PF3D7_0804000, Splicing factor Cactin, Plasmodium falciparum

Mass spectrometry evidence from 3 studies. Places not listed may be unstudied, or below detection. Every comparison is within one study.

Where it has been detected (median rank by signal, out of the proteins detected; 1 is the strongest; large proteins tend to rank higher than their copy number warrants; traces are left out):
gametocytes  #2100 of 4300 (1 study)
cultured cells  #2200 of 3800 (2 studies, 2100 to 2300)
asexual blood stage (Plasmodium falciparum with Homo sapiens)  #2900 of 5900 (1 study)